Bile acids in feces of young female C57BL/6 mice on a control diet at baseline

Feces were collected from 4-week-old female C57BL/6 mice at the start of a feeding study. Methanol extracts were profiled by reversed-phase LC-MS in negative mode for a panel of primary, secondary, taurine-conjugated and glycine-conjugated bile acids. Bile acids are made from cholesterol in the liver, conjugated mainly to taurine in mice, and deconjugated and further modified by gut bacteria.

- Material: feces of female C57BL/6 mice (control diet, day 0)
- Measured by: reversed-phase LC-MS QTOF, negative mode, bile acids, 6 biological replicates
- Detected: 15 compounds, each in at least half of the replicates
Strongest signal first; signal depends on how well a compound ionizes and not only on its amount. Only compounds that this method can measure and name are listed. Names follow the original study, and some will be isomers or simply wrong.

rank	metabolite
1	Taurocholic acid
2	Cholic acid
3	Taurodeoxycholic acid
4	Taurochenodeoxycholic acid
5	Ursodeoxycholic acid
6	Tauroursodeoxycholic acid
7	Taurohyodeoxycholic acid
8	Hyodeoxycholic acid
9	Chenodeoxycholic acid
10	Lithocholic acid
11	Glycodeoxycholic acid
12	Glycocholic acid
13	Glycohyodeoxycholic acid
14	Glycolithocholic acid
15	Glycochenodeoxycholic acid

Taurine conjugates and free cholic acid make up much of the signal, while glycine conjugates, the minor form in mice, are low. The panel does not include muricholic acids, which are major bile acids in mice, so the ranking covers only the measured species. Ionization efficiency differs between bile acids, so relative intensities across compounds are approximate.